Title: Lipidome of human Hep3B cells expressing the PNPLA3 I148M variant under basal culture

Hep3B human hepatoma cells were made to express PNPLA3 carrying the I148M substitution. This is a common human variant that strongly raises the risk of fatty liver disease. The mutant protein loses much of its triglyceride-hydrolysing activity and builds up on lipid droplets. Cells were kept in standard medium without added oleic acid before lipid extraction and LC-MS profiling.

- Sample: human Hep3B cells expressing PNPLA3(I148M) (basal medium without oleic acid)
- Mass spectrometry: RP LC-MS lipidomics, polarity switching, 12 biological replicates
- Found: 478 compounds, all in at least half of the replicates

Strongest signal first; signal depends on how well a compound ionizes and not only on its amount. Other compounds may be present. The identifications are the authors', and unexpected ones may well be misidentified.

- PC 16:0/18:1
- PC 16:0/16:1
- PC 16:1_18:1
- PC 16:0/20:4
- PC 14:0_16:0
- TG 52:2
- SM 34:1
- TG 50:1
- TG 50:2
- PC 16:0/20:5
- PC 18:0/18:1
- PC 18:1/18:1
- PC 16:0/16:0
- TG 52:1
- PE 18:0/20:4
- PC 16:0/17:1
- TG 48:1
- TG 52:3
- TG 54:2
- PC 16:0/22:6
- PC 18:1/18:2
- TG 48:2
- TG 48:0
- TG 50:0
- TG 53:2
- TG 54:3
- TG 58:6
- PC 14:0/16:1
- SM 42:2
- PC 16:1_16:1
- PE 18:1/20:4
- TG 46:1
- PC 18:1/20:4
- TG 54:1
- TG 51:1
- TG 51:2
- PE 16:0/20:4
- TG 54:5
- TG 54:6
- TG 56:6
- PC 18:0/20:4
- TG 49:1
- TG 56:7
- TG 56:5
- PC 17:1_18:1
- TG 54:4
- TG 50:3
- PC 17:0/18:1
- PC 18:1/20:5
- PC 16:0/18:0
- PE 18:1/18:1
- PC 18:1/20:3
- TG 56:2
- PE 16:0/22:6
- TG 56:3
- PC 18:1/20:1
- TG 52:0
- PE 16:0/18:1
- TG 46:0
- TG 53:1
- SM 42:1
- PE 18:0/18:1
- TG 56:4
- TG 60:2
- PE 18:1/20:5
- TG 58:2
- PC 16:1_18:2
- SM 40:1
- TG 49:2
- TG 56:1
- PE 18:1/18:2
- LPC 16:0
- LPC 18:0
- TG 49:0
- PC 16:1/20:4
- PE 18:1/22:6
- PC 18:2/20:1
- TG 54:7
- PC 18:0/20:3
- SM 34:2
- TG 58:7
- TG 52:5
- PE 16:0/20:5
- TG 53:3
- TG 58:5
- PE 18:0/18:2
- PC 18:1/22:6
- PC 16:1_17:1
- TG 52:4
- TG 58:1
- PE 18:0/20:5
- PC 18:0/20:5
- TG 47:1
- SM 33:1
- TG 44:0
- TG 58:8
- PC 18:1_19:1
- PE 16:0/18:2
- SM 42:3
- PE 18:1/20:3
- PC 14:0/20:4
- TG 44:1
- PC 16:0_20:3
- TG 46:2
- TG 51:3
- TG 58:3
- TG 55:2
- TG 52:6
- TG 60:6
- TG 60:7
- SM 40:2
- SM 36:1
- TG 47:0
- SM 34:1;O2
- TG 51:0
- TG 50:4
- PS 18:0_20:4
- PE 16:0/16:1
- PC 16:0/22:4
- PI 18:0_20:4
- TG 55:3
- PE 16:1_18:1
- PE 18:0/20:3
- CE 24:5
- TG 56:8
- SM 38:1
- PC 16:0/18:3
- TG 54:0
- TG 48:3
- PE 16:0_16:1
- PS 18:0_22:6
- TG 60:3
- SM 32:1
- PC 16:1_22:6
- PC 16:0_24:5
- PC 20:1/20:4
- PE 16:0/20:3
- PC 16:1_20:5
- PC 18:0/22:6
- SM 41:2
- TG 60:1
- CE 18:1
- TG 56:0
- PE 16:1_20:4
- PC 16:0_24:4
- SM 41:1
- PC 18:1_19:2
- PE-NMe2 18:1_20:3
- PC 17:0/20:4
- Cer 42:2
- PE 20:1/20:4
- PS 18:0_18:1
- PC 17:1_20:4
- PS 18:0_20:3
- PC 20:1_20:5
- PC 16:0/22:1
- TG 47:2
- PE 18:1/20:1
- SM 34:0
- PS 18:0_22:5
- PC 15:0/20:4
- PC 17:1/18:2
- DG 34:1
- TG 58:4
- LPC 18:1
- Cer 42:1
- PE 18:0_20:3
- TG 52:7
- TG 60:8
- TG 60:5
- PE 17:1/18:1
- TG 53:4
- CE 24:4
- PE 18:0/22:5
- PE 17:1_18:0
- TG 62:3
- TG 62:2
- TG 55:5
- TG 58:0
- PE 16:1_22:6
- PE 20:1_20:3
- SM 44:2;O2
- TG 55:6
- PE 18:1/22:5
- TG 50:5
- SM 36:2
- Cer 34:1
- PE 18:0/22:4
- TG 59:2
- TG 57:3
- DG 36:2
- PI 18:1_20:4
- TG 58:10
- TG 42:0
- PC 18:0_20:3
- TG 58:9
- TG 57:1
- PG 36:2
- PG 34:1
- TG 55:4
- TG 57:6
- LPE 18:0
- TG 55:1
- TG 60:10
- TG 49:3
- DG 38:4
- PC 42:7
- PC 42:5
- TG 62:6
- TG 53:5
- PG 40:7
- TG 60:11
- PC 42:6
- PE 19:1_20:4
- TG 60:4
- PE 18:0/22:6
- TG 60:9
- PS 16:0_20:4
- PC 18:1/22:1
- SM 44:1;O2
- PC 18:0/22:4
- PC 20:4_20:4
- TG 54:8
- PS 16:0_22:6
- GlcCer 42:1
- TG 57:5
- TG 55:7
- PC 16:0_20:0
- TG 57:2
- PE 20:0_20:4
- TG 62:10
- PI 16:0_20:4
- PE 20:4_22:1
- PE 16:1_18:2
- TG 57:4
- Cer 42:3
- CE 26:5
- TG 50:6
- TG 53:6
- PE 20:0_20:5
- LPE 16:0
- TG 51:4
- TG 62:11
- PS 18:1_20:4
- DG 36:1
- PC 42:9
- TG 48:4
- Cer 40:1
- PE 16:1_16:1
- TG 62:8
- PE-NMe2 18:1_18:2
- DG 32:0
- TG 62:9
- CE 20:1
- SM 38:2
- TG 56:9
- PE P-18:0/20:4
- TG 62:4
- PE 39:6
- CE 22:6
- TG 60:12
- TG 53:0
- PE 16:1_20:5
- PI 16:0_18:1
- TG 44:2
- TG 62:5
- PC 42:10
- GlcCer 42:2
- PS 16:0_20:3
- TG 46:3
- PS 18:1_22:6
- PE 14:0/22:6
- PE 18:0/20:2
- TG 61:2
- PE 19:0_20:4
- Cer 40:2
- DG 38:5
- CE 16:0
- CE 18:2
- PE 14:0/20:4
- TG 42:1
- TG 61:3
- CE 20:3
- GlcCer 40:1
- GlcCer 34:1
- PE P-16:0/20:4
- PE 18:0/18:3
- TG 59:7
- PE 17:0/18:1
- TG 59:6
- DG 32:1
- LPE 18:1
- PE 18:0/20:1
- PE P-40:6
- PE 18:0_24:5
- TG 64:7
- CE 26:4
- TG 62:1
- TG 51:5
- TG 59:3
- CE 22:4
- LPC 17:0
- TG 57:8
- PG 44:12
- PS 18:0_22:4
- TG 55:0
- TG 59:5
- TG 57:0
- TG 58:11
- LPC 16:1
- TG 62:12
- DG 36:4
- PE 16:0_18:0
- PE 16:0/18:3
- PE 42:6
- CE 28:6
- PE 17:0/18:2
- PE 18:1/22:1
- TG 60:0
- Cer 36:1
- PE 20:3_22:1
- SM 36:0
- CE 20:2
- PI 18:1_18:1
- PE 20:1_22:6
- DG 40:5
- DG 36:3
- DG 34:0
- CE 26:6
- PG 34:2
- DG 38:6
- PE P-16:0/18:1
- PI 18:1_20:2
- PE 39:7
- TG 64:5
- PE 18:1_20:0
- TG 59:4
- TG 64:8
- TG 64:10
- LPC 20:1
- TG 64:12
- DG 40:6
- PC 42:8
- SM 44:3;O2
- PE 16:0/16:0
- DG 38:2
- PE 37:6
- TG 64:4
- DG 40:7
- PE 18:1/22:0
- CE 22:3
- TG 59:8
- Cer 38:1
- PE 18:0/22:3
- DG 34:2
- TG 55:8
- GlcCer 41:1
- CE 22:5
- CE 24:6
- TG 64:11
- PI 18:0_20:5
- PG 38:6
- PE 20:4_20:4
- CE 18:0
- PG 36:1
- TG 64:6
- LPC 14:0
- TG 64:3
- PE 34:3
- TG 61:1
- PI 16:0_22:6
- PE-NMe2 16:0_18:1
- TG 66:6
- CE 20:4
- TG 48:5
- PG 40:6
- PI 18:1_20:3
- LPC 20:0
- DG 42:6
- PG 38:3
- PI 18:0_22:6
- TG 62:13
- PI 16:0_20:3
- PE P-18:1/18:1
- CE 28:5
- TG 61:6
- PI 18:0_18:1
- PG 32:1
- PI 18:1/22:4
- GlcCer 38:1
- PE P-18:0/18:1
- LPC 19:0
- TG 61:7
- PG 36:3
- TG 56:10
- PI 18:1_22:6
- LPC 18:2
- SM 32:2
- TG 61:5
- TG 57:9
- CE 22:2
- Cer 39:1
- LPC 20:4
- TG 66:7
- PC 42:11
- PS 18:1_18:2
- PE 14:0/20:5
- CE 30:6
- PI 18:1/20:5
- PE-NMe2 18:1_18:1
- PE 18:2_22:0
- TG 58:12
- SM 33:2
- PI 18:0_22:4
- PG 38:7
- PE P-20:0/18:1
- TG 60:13
- TG 64:2
- TG 66:5
- TG 66:8
- LPC 17:1
- PE 18:0/18:0
- TG 54:9
- TG 50:7
- PG 38:5
- CAR 18:0
- CE 26:2
- DG 38:3
- PI 18:1/18:2
- TG 61:4
- TG 52:8
- LPC 20:3
- LPE 20:4
- CE 26:3
- DG 35:1
- TG 66:3
- LPE 17:0
- TG 62:0
- PG 44:11
- PG 38:4
- LPG 18:1
- LPC 22:4
- PG 40:8
- CAR 18:1
- PG 42:8
- PG 36:4
- DG 40:2
- DG 42:7
- DG 33:1
- DG 40:4
- CE 28:4
- DG 42:5
- FA 18:1
- PG 42:7
- LPE 16:1
- DG 35:3
- PG 42:9
- PG 42:10
- LPE 22:6
- CE 20:0
- Cer 40:3
- DG 32:2
- PE-NMe2 18:1_20:4
- FA 22:6
- FA 16:0
- LPE 18:2
- LPI 18:0
- PG 42:11
- Cer 36:0
- FA 18:0
- FA 20:4
- FA 24:5
- FA 16:1
- FA 20:1
- LPI 20:4
- LPG 18:2
- FA 20:5
- LPG 20:4

Abundant membrane phosphatidylcholines (PC 16:0/18:1, PC 16:0/16:1, PC 16:1_18:1) top the list, together with mid-length triglycerides and SM 34:1. Free fatty acids sit near the bottom of the list.